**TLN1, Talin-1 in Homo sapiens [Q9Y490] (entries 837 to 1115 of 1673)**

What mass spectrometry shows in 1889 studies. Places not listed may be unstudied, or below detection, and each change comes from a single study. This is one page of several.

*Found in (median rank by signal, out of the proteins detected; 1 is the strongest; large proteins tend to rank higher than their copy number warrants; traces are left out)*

- maternal-fetal contact region	rank 430 of 1200 (1 study)
- anterior lens capsule	rank 910 of 5500 (1 study)
- skeletal muscle fibers	rank 600 of 2300 (6 studies, 410 to 1200)
- chorionic villi	rank 350 of 770 (1 study)
- IMR-32 cells	rank 700 of 3200 (1 study)
- skin organoid epidermis	rank 1100 of 7100 (1 study)
- colon organoids	rank 740 of 3300 (3 studies, 60 to 820)
- OMM2.3 cells	rank 730 of 3300 (1 study)
- RT-112 cells	rank 650 of 2600 (2 studies, 36 to 1300)
- brain organoids (Homo sapiens with Oropouche virus)	rank 930 of 5200 (1 study)
- iPSC-derived neural stem cells (Homo sapiens with Dengue virus)	rank 500 of 1500 (1 study)
- hippocampal graft (Homo sapiens with Mus musculus)	rank 1100 of 7600 (1 study)
- HGEK-16 gingival keratinocytes (Homo sapiens with Aggregatibacter aphrophilus with Aggregatibacter actinomycetemcomitans)	rank 760 of 3300 (1 study)
- HGEK-16 gingival keratinocytes (Homo sapiens with Aggregatibacter aphrophilus)	rank 760 of 3300 (1 study)
- epidermis of skin equivalent	rank 800 of 3700 (1 study)
- perirhinal cortex	rank 930 of 4900 (1 study)
- Huh7 cells (Homo sapiens with Zika virus)	rank 570 of 1800 (1 study)
- motor cortex	rank 740 of 3000 (1 study)
- HGEK-16 gingival keratinocytes	rank 740 of 3100 (1 study)
- amnion	rank 620 of 2100 (1 study)
- LGG275 astrocytoma cells	rank 990 of 5300 (1 study)
- iPSC-derived neural stem cells	rank 530 of 1500 (1 study)
- lung airway cells	rank 530 of 1500 (1 study)
- pluripotent stem cells	rank 1000 of 5600 (1 study)
- HGEK-16 gingival keratinocytes (Homo sapiens with Aggregatibacter actinomycetemcomitans)	rank 790 of 3300 (1 study)
- gingival epithelial cells	rank 470 of 1100 (1 study)
- myocardium	rank 740 of 2800 (1 study)
- bone marrow-derived mesenchymal stromal cells	rank 360 of 650 (1 study)
- MDA-MB-415 cells	rank 890 of 4000 (1 study)
- H460 cells	rank 970 of 4800 (2 studies, 840 to 1100)
- HD-MB03 cells	rank 930 of 4300 (2 studies, 690 to 1200)
- duodenum	rank 520 of 1300 (2 studies, 370 to 660)
- embryo	rank 490 of 1200 (1 study)
- frontal cortex	rank 850 of 3500 (6 studies, 210 to 1300)
- type 2 skeletal muscle fibers	rank 630 of 1900 (1 study)
- BE(2)-C cells	rank 1100 of 5400 (2 studies)
- OV81.2 cells	rank 1200 of 7200 (1 study)
- epidermis	rank 700 of 2300 (3 studies, 240 to 790)
- HCC1937 cells	rank 960 of 4100 (1 study)
- primary hepatocytes	rank 1100 of 4900 (3 studies, 870 to 1200)
- Huh7 cells (Homo sapiens with Poliovirus)	rank 640 of 1800 (1 study)
- jejunal enterocytes	rank 1200 of 6200 (1 study)
- jejunal enteroids	rank 1200 of 6700 (1 study)
- outer annulus fibrosus	rank 590 of 1500 (1 study)
- H1944 cells	rank 790 of 2700 (1 study)
- skeletal muscle	rank 700 of 2100 (17 studies, middle half 470 to 900)
- induced neurons	rank 1200 of 5900 (5 studies, 450 to 2200)
- OMM2.5 cells	rank 940 of 3400 (1 study)
- type 1 skeletal muscle fibers	rank 710 of 1900 (1 study)
- H1975 cells	rank 910 of 3000 (1 study)
- frontal lobe	rank 900 of 3000 (1 study)
- substantia nigra	rank 1200 of 4800 (3 studies, 370 to 1200)
- brainstem	rank 1100 of 4000 (1 study)
- temporal cortex	rank 1200 of 4800 (2 studies, 910 to 1400)
- HCT-15 cells	rank 1300 of 5900 (2 studies, 800 to 1800)
- sperm	rank 1100 of 4000 (7 studies, 53 to 2100)
- differentiated neurons	rank 990 of 3200 (1 study)
- ventricular zone	rank 900 of 2600 (1 study)
- diffuse intrinsic pontine glioma cells	rank 920 of 2600 (1 study)
- EBC-1 cells	rank 1300 of 5000 (2 studies, 1100 to 1500)
- iPSC-derived cardiomyocyte differentiation culture	rank 1200 of 4400 (1 study)
- SK-N-BE(2)-C cells	rank 1300 of 4700 (1 study)
- tear fluid	rank 990 of 2700 (6 studies, 180 to 1200)
- oocytes	rank 850 of 1900 (1 study)
- bile	rank 870 of 2000 (2 studies, 660 to 1100)
- cerebellum	rank 1200 of 3700 (5 studies, 99 to 1700)
- lens	rank 640 of 980 (1 study)
- dental plaque (microbial community with Homo sapiens)	rank 1000 of 2500 (1 study)
- iPSC-derived midbrain progenitor cells	rank 1700 of 6700 (1 study)
- Huh7 cells (Homo sapiens with Dengue virus)	rank 900 of 1800 (1 study)
- temporal lobe	rank 1300 of 3800 (1 study)
- cultured adipocytes	rank 1700 of 6000 (1 study)
- amniotic fluid cells	rank 1000 of 2200 (2 studies, 910 to 1200)
- tear fluid and conjunctival cells	rank 740 of 1100 (1 study)
- intracellular in epithelial cells (Pseudomonas aeruginosa with Homo sapiens)	rank 1500 of 4200 (1 study)
- occipital cortex	rank 1400 of 3800 (1 study)
- germinal vesicle oocytes	rank 1800 of 6000 (1 study)
- parietal cortex	rank 1500 of 3700 (1 study)
- rectal cancer	rank 1600 of 4000 (1 study)
- amygdala	rank 1100 of 1700 (1 study)
- 2-cell embryo	rank 2100 of 6100 (1 study)
- air-liquid interface bronchial epithelial cultures (Homo sapiens with Rhinovirus C)	rank 1200 of 1900 (1 study)
- SCC-25 cells	rank 1600 of 3300 (1 study)
- HSC-6 cells	rank 1600 of 3200 (1 study)
- dentate gyrus	rank 2000 of 4900 (1 study)
- stratum corneum	rank 1900 of 3500 (1 study)
- iPSC-derived neurons	rank 2600 of 6800 (6 studies, 750 to 5000)
- urine	rank 1500 of 2300 (3 studies, 620 to 1800)
- iPSC-derived midbrain dopaminergic neurons	rank 2700 of 6800 (2 studies, 880 to 4400)
- pancreatic ductal adenocarcinoma xenograft (Homo sapiens with Mus musculus)	rank 1800 of 2800 (1 study)
- OV231 cells	rank 2900 of 7200 (1 study)
- telencephalic organoids	rank 2700 of 5900 (1 study)
- Purkinje cells	rank 2100 of 3400 (1 study)
- blastocyst	rank 3000 of 5800 (1 study)
- double-positive cells	rank 3400 of 5800 (1 study)
- iPSC-derived dopaminergic neurons	rank 4200 of 8800 (1 study)
- neurons	rank 3800 of 5800 (1 study)

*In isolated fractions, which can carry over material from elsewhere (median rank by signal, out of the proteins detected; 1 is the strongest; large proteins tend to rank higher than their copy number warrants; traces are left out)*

- primary NK cells, extracellular vesicles	rank 3 of 1700 (1 study)
- MDA-MB-231 cells, exosomes	rank 2 of 530 (1 study)
- Huh7 cells, cytoplasm	rank 10 of 5700 (1 study)
- platelets, secretome	rank 8 of 1900 (1 study)
- MOLM-14 cells, extracellular vesicles	rank 10 of 2800 (1 study)
- placental mesenchymal stromal cells, extracellular vesicles	rank 6 of 880 (1 study)
- MDA-MB-231 cells, sheddome supernatant	rank 10 of 2100 (1 study)
- DOK cells, migrasomes	rank 13 of 2300 (1 study)
- HEK293T cells, gel filtration complex fractions	rank 11 of 1500 (1 study)
- plasma cells, cell surface	rank 17 of 3500 (1 study)
- K562 cells, NP-40-soluble fraction	rank 22 of 5400 (1 study)
- hemodialysis filter membrane eluate, eluate	rank 10 of 1000 (1 study)
- 786-O cells, extracellular vesicles	rank 10 of 690 (1 study)
- aorta, heparin cation exchange peak	rank 17 of 1900 (1 study)
- metastatic melanoma tissue, extracellular vesicles	rank 31 of 6000 (1 study)
- appendix, lysosome-enriched fraction	rank 19 of 2100 (1 study)
- fibroblasts, cytosol	rank 32 of 6100 (1 study)
- fibroblasts, organelles (Homo sapiens with Murine respirovirus)	rank 36 of 6700 (1 study)
- trophectoderm stem cells, extracellular vesicles	rank 21 of 2300 (1 study)
- fibroblasts, cytosol (Homo sapiens with Murine respirovirus)	rank 34 of 5900 (1 study)
- HIPEC cells, extracellular vesicles	rank 21 of 2200 (1 study)
- CD14+ monocytes, cell surface	rank 10 of 500 (1 study)
- HIPEC cells, extracellular vesicles (Homo sapiens with Human betaherpesvirus 5)	rank 22 of 2300 (1 study)
- leukocyte- and platelet-rich fibrin, culture medium	rank 14 of 900 (1 study)
- CD8+ T cell blasts, extracellular vesicles	rank 4 of 71 (1 study)
- fibroblasts, organelles	rank 39 of 6700 (1 study)
- iPSC-derived astrocytes, extracellular vesicles (Homo sapiens with JC polyomavirus)	rank 30 of 3600 (1 study)
- blood serum, peptide fraction	rank 6 of 140 (1 study)
- cerebral cortex, microvessels	rank 42 of 6100 (1 study)
- iPSC-derived astrocytes, extracellular vesicles	rank 33 of 3600 (1 study)
- MEG-01 cells, secretome	rank 27 of 2300 (1 study)
- fibroblasts, nucleus (Homo sapiens with Murine respirovirus)	rank 46 of 6600 (1 study)
- fibroblasts, nucleus	rank 48 of 6600 (1 study)
- MOLM-13 cells, mitochondria	rank 28 of 2100 (1 study)
- MDA-MB-231 cells, culture medium	rank 32 of 2700 (3 studies, 10 to 300)
- aorta, anion exchange early peak	rank 22 of 1200 (1 study)
- U2OS cells, mitochondria	rank 30 of 2100 (1 study)
- PANC-1 cells, extracellular vesicles	rank 33 of 2500 (1 study)
- MIHA cells, extracellular vesicles	rank 28 of 1800 (1 study)
- lung cancer cell lines, culture medium	rank 43 of 4100 (1 study)
- aorta, anion exchange late peak	rank 23 of 1200 (1 study)
- LN-308 cells, culture medium	rank 22 of 1100 (1 study)
- H2228 cells, culture medium	rank 25 of 1300 (1 study)
- brain microvascular endothelial cells, extracellular vesicles	rank 27 of 1500 (3 studies, 25 to 90)
- RPE-1 cells, cell-derived extracellular matrix	rank 24 of 1200 (1 study)
- MDA-MB-468 cells, culture medium	rank 34 of 2400 (1 study)
- MT-2 cells, culture medium (Homo sapiens with human T-lymphotropic virus 1)	rank 21 of 830 (1 study)
- pancreatic cancer cell lines, nucleus	rank 39 of 2800 (1 study)
- DiFi cells, extracellular nanoparticles	rank 27 of 1300 (1 study)
- HCA2 fibroblasts, cytosol	rank 13 of 300 (1 study)
- platelets, extracellular vesicles	rank 18 of 570 (2 studies, 2 to 34)
- placenta, extracellular matrix	rank 25 of 1100 (1 study)
- platelet releasate, secreted proteins	rank 10 of 170 (1 study)
- podocytes, integrin adhesion complexes	rank 13 of 280 (1 study)
- H1703 cells, culture medium	rank 26 of 1100 (1 study)
- HEK293T cells, FUS droplets	rank 39 of 2400 (1 study)
- glioblastoma cells, culture medium	rank 39 of 2300 (2 studies, 28 to 50)
- keratinocytes, integrin adhesion complexes	rank 31 of 1500 (1 study)
- medulloblastoma cell lines, extracellular vesicles	rank 11 of 180 (1 study)
- HUVEC, extracellular matrix deposit	rank 35 of 1700 (1 study)
- aorta, whole extract	rank 30 of 1200 (1 study)
- Huh7 cells, culture medium	rank 33 of 1400 (1 study)
- neutrophils, cytosol	rank 28 of 980 (2 studies, 19 to 36)
- vascular smooth muscle cells, extracellular matrix	rank 20 of 480 (1 study)
- pancreatic cancer cell lines, cell surface	rank 55 of 3600 (1 study)
- MHCC97L cells, extracellular vesicles	rank 36 of 1500 (1 study)
- HUVEC, culture medium	rank 55 of 3100 (1 study)
- pancreatic cancer cell lines, culture medium	rank 55 of 2900 (2 studies, 53 to 57)
- blood vessel organoids, secretome	rank 23 of 510 (1 study)
- NCI-H358 cells in decellularized lung scaffold, extracellular matrix extract (Homo sapiens with Rattus norvegicus)	rank 56 of 3000 (1 study)
- SK-MEL-147 cells, extracellular vesicles	rank 23 of 500 (1 study)
- SupT1 cells, virions (Homo sapiens with Human immunodeficiency virus 1)	rank 20 of 370 (1 study)
- RPE1 cells, DNA-protein cross-links	rank 50 of 2200 (1 study)
- H522 cells, culture medium	rank 38 of 1300 (1 study)
- PANC-1 cells, culture medium	rank 43 of 1600 (3 studies, 23 to 310)
- HNSCC cell lines, culture medium	rank 59 of 3000 (1 study)
- WI-26 fibroblasts, culture medium	rank 48 of 2000 (1 study)
- Jurkat cells, extracellular vesicles	rank 60 of 3100 (2 studies, 36 to 84)
- MHCCLM3 cells, extracellular vesicles	rank 42 of 1500 (1 study)
- colorectal cancer cell lines, culture medium	rank 74 of 4100 (1 study)
- aortic valve, extracellular vesicles	rank 35 of 900 (1 study)
- stomach, ultrafiltrate below 10 kDa	rank 48 of 1700 (1 study)
- HPDE cells, culture medium	rank 52 of 2000 (1 study)
- endothelial cells, soluble fraction	rank 27 of 530 (1 study)
- skin, cellular extract	rank 47 of 1500 (1 study)
- K562 cells, extracellular vesicles	rank 51 of 1700 (2 studies, 15 to 87)
- carotid atherosclerotic plaque, extracellular vesicles	rank 38 of 980 (2 studies, 30 to 47)
- monocyte-derived macrophages, cell surface	rank 37 of 890 (1 study)
- RPE1 cells, chromatin	rank 84 of 4600 (1 study)
- cerebrospinal fluid, extracellular vesicles	rank 27 of 470 (1 study)
- circulating angiogenic cells, culture medium	rank 42 of 1100 (1 study)
- MDS-L cells, nucleus	rank 62 of 2400 (1 study)
- LAPC-4 cells, extracellular vesicles	rank 95 of 5600 (1 study)
- Ewing sarcoma xenograft tumors, plasma membrane (Homo sapiens with Mus musculus)	rank 55 of 1800 (1 study)
- omentum, extracellular matrix	rank 35 of 730 (1 study)
- brain microvessels, microvessels	rank 53 of 1600 (1 study)
- CD4+ T cells, cell surface	rank 27 of 420 (1 study)
- iPSC-derived astrocytes, culture medium	rank 74 of 3100 (1 study)
- iPSC-derived cardiac fibroblast matrix, decellularized extracellular matrix	rank 100 of 5700 (1 study)
- brain microvascular endothelial cells, culture medium	rank 55 of 1700 (1 study)
- adipocytes, mitochondria	rank 62 of 2000 (1 study)
- cancer-associated fibroblasts, culture medium	rank 68 of 2300 (2 studies, 54 to 81)
- virions (Human betaherpesvirus 5 with Homo sapiens)	rank 68 of 2300 (2 studies, 56 to 81)
- salivary pellicle, 3-min pellicle	rank 30 of 440 (1 study)
- PLB-985 cells, extracellular vesicles	rank 57 of 1500 (1 study)
- frontal cortex, sarkosyl-insoluble fraction	rank 40 of 720 (1 study)
- stomach, ultrafiltrate fraction (<10 kDa)	rank 31 of 410 (1 study)
- glomerulus, cellular fraction	rank 73 of 2300 (1 study)
- ovary, extracellular matrix-enriched fraction	rank 23 of 220 (1 study)
- foreskin fibroblasts, cytoplasm	rank 120 of 5900 (1 study)
- SH-SY5Y cells, mitochondria	rank 86 of 3000 (1 study)
- natural killer cells, extracellular vesicles	rank 43 of 700 (1 study)
- H1975 cells, culture medium	rank 57 of 1200 (1 study)
- K562 cells, lysosomal insoluble fraction	rank 99 of 3600 (1 study)
- A3.01 cells, extracellular vesicles	rank 46 of 770 (1 study)
- PLB-985 cells, extracellular vesicles (Homo sapiens with Aspergillus fumigatus)	rank 65 of 1500 (1 study)
- cardiac progenitor cells, extracellular vesicles	rank 54 of 1100 (1 study)
- JEG-3 cells, extracellular vesicles	rank 69 of 1600 (1 study)
- fallopian tube, extracellular matrix-enriched fraction	rank 19 of 120 (1 study)
- IMR-90 cells, lysosomes	rank 63 of 1300 (1 study)
- pancreatic stellate cells, culture medium	rank 80 of 2100 (1 study)
- HEK293 cells, soluble fraction	rank 120 of 4300 (1 study)
- CD4+ T cells, extracellular vesicles	rank 56 of 1000 (1 study)
- T cells, extracellular vesicles	rank 42 of 560 (1 study)
- HFFF-TERT fibroblasts, cell surface	rank 78 of 1900 (2 studies, 77 to 79)
- dental pulp stem cells, culture medium	rank 92 of 2300 (1 study)
- retina, lysis buffer extract	rank 130 of 4400 (1 study)
- KM12L4a cells, culture medium	rank 100 of 2700 (1 study)
- IMR-90 cells, culture medium	rank 33 of 270 (1 study)
- trophectoderm stem cells, nanovesicles	rank 91 of 2100 (1 study)
- KE-37 cells, centrosomes	rank 110 of 3000 (1 study)
- endothelial cell-pericyte junctions, cell-cell junctions	rank 54 of 630 (1 study)
- Expi293F cells, extracellular vesicles	rank 120 of 2900 (1 study)
- BJ fibroblasts, protein aggregates	rank 83 of 1500 (1 study)
- wound fluid, peptide fraction (<30 kDa filtrate)	rank 63 of 840 (1 study)
- engineered vascular tissue, soluble extract	rank 200 of 8100 (1 study)
- U937 cells, culture medium	rank 100 of 2100 (1 study)
- breast adipose tissue, extracellular vesicles	rank 100 of 2300 (1 study)
- HF-TERT fibroblasts, cell surface (Homo sapiens with human cytomegalovirus)	rank 92 of 1700 (1 study)
- blood plasma, extracellular vesicles	rank 64 of 810 (11 studies, middle half 36 to 110)
- JEG-3 cells, extracellular vesicles (Homo sapiens with Zika virus)	rank 91 of 1600 (1 study)
- bronchoalveolar lavage fluid, depleted of abundant proteins	rank 93 of 1700 (1 study)
- NCI-H2081 cells, culture medium	rank 87 of 1400 (1 study)
- regulatory T cells, extracellular vesicles	rank 67 of 840 (1 study)
- trophectoderm stem cells, cell surface	rank 73 of 1000 (1 study)
- bone marrow, extracellular vesicles	rank 72 of 950 (1 study)
- HEK293T cells, culture medium	rank 92 of 1600 (1 study)
- fibroblasts, mitochondria	rank 110 of 2300 (1 study)
- myotubes, culture medium	rank 120 of 2500 (1 study)
- seminal plasma, extracellular vesicles	rank 120 of 2200 (1 study)
- PC-3 cells, membranes	rank 170 of 4600 (1 study)
- MIA PaCa-2 cells, soluble fraction	rank 110 of 2000 (1 study)
- CD138+ myeloma plasma cells, cell surface	rank 56 of 510 (1 study)
- dermis, salt-extractable matrix	rank 63 of 640 (1 study)
- HS-5 cells, culture medium	rank 110 of 1900 (1 study)
- fimbria, extracellular matrix-enriched fraction	rank 27 of 110 (1 study)
- MDA-MB-231 cells, nucleus	rank 170 of 4600 (1 study)
- bone marrow mesenchymal stem cells, culture medium	rank 76 of 870 (1 study)
- C91/PL cells, virions (Homo sapiens with Human T-lymphotropic virus 1)	rank 120 of 2100 (1 study)
- angular gyrus, sarkosyl-insoluble fraction	rank 230 of 7500 (1 study)
- PC-3 cells, extracellular vesicles	rank 130 of 2300 (2 studies, 100 to 150)
- stem cells from human exfoliated deciduous teeth, culture medium	rank 120 of 2100 (1 study)
- kidney organoids, cellular fraction	rank 180 of 4100 (1 study)
- brain microvascular endothelial cells, extracellular vesicles (Homo sapiens with Escherichia coli)	rank 95 of 1200 (1 study)
- cancer-associated myofibroblasts, culture medium	rank 88 of 1000 (1 study)
- spinal cord, synaptoneurosomes	rank 210 of 5500 (1 study)
- HepG2 cells, mitochondria	rank 110 of 1700 (1 study)
- umbilical vein endothelial cells, culture medium	rank 31 of 120 (1 study)
- HCT116 cells, cytoplasm	rank 150 of 3000 (2 studies, 39 to 270)
- fibroblasts, culture medium	rank 64 of 510 (2 studies, 56 to 71)
- atherosclerotic plaque, culture medium	rank 61 of 470 (1 study)
- IMR-90 cells, insoluble fraction	rank 250 of 7300 (1 study)
- 3D bone model, culture medium	rank 140 of 2300 (1 study)
- IMR-90 cells, soluble fraction	rank 250 of 7100 (1 study)
- AsPC-1 cells, culture medium	rank 110 of 1300 (1 study)
- U2OS cells, SDS-insoluble fraction	rank 95 of 1000 (1 study)
- HCC4018 cells, culture medium	rank 120 of 1500 (1 study)
- breast, extracellular matrix	rank 70 of 540 (1 study)
- CD8+ T cells, extracellular vesicles	rank 73 of 580 (1 study)
- neutrophils, neutrophil extracellular traps	rank 77 of 640 (1 study)
- kidney organoids, extracellular matrix	rank 180 of 3500 (1 study)
- MRC-5 cells, membranes	rank 130 of 1800 (2 studies, 82 to 180)